# DHX15 (RNA helicase), Felis catus

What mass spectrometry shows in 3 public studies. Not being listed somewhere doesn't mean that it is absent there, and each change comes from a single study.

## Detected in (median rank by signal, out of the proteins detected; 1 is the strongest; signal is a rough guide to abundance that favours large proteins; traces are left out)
  renal medulla; rank 700 of 2400 (1 study)
  renal cortex; rank 860 of 2600 (1 study)
  connective tissue; rank 880 of 1800 (1 study)
  oocytes; rank 1600 of 3200 (1 study)
  skeletal muscle; rank 1300 of 2100 (1 study)